Interleukin-2 (Il2) in Mus musculus

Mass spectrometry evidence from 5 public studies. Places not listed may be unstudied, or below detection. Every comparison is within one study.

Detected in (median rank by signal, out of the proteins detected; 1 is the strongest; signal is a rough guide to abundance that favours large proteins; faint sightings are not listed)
  CD8+ T cells | no. 3600 of 6800 (2 studies, 3500 to 3700)

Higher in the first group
  TCR restimulation (4 h) vs unstimulated, in cytotoxic CD8+ T cells (CTL) generated in culture from P14 TCR-transgenic mouse lymphocytes: quantified only in TCR 4 h (n=3)

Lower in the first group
  FOXK1 overexpression vs empty vector, both activated with CD3/CD28 for 24 h, in primary CD4+ T cells from mice transduced with a Foxk1 vector vs primary CD4+ T cells from mice transduced with an empty vector: 1.6x (n=4)
  Usp30 knockout vs wild type, IL-2 maintained, in in vitro activated cytotoxic T lymphocytes from mouse, maintained in IL-2: 2.5x (n=4)
  Usp30 knockout vs wild type, both restimulated with anti-CD3 for 4.5 h, in in vitro activated cytotoxic T lymphocytes from mouse, maintained in IL-2: 2x (n=4)
  cycloheximide vs none, during 4.5 h anti-CD3 restimulation, wild type, in in vitro activated cytotoxic T lymphocytes from mouse, maintained in IL-2: 4.7x (n=4)
  cycloheximide vs none, during 4.5 h anti-CD3 restimulation, Usp30 knockout, in in vitro activated cytotoxic T lymphocytes from mouse, maintained in IL-2: 2x (n=4)
  MEK inhibitor PD184252 vs vehicle, both TCR stimulated for 4 h, in secreted proteins in serum-free culture supernatant of in vitro activated and expanded CD8+ cytotoxic T cells (CTL) from P14 TCR-transgenic mice: 24x (n=3)
  doxycycline (4.5 h) vs untreated, both restimulated with anti-CD3, in mouse cytotoxic T lymphocytes (CD8+ effector T cells) expanded in culture: 1.9x (n=4)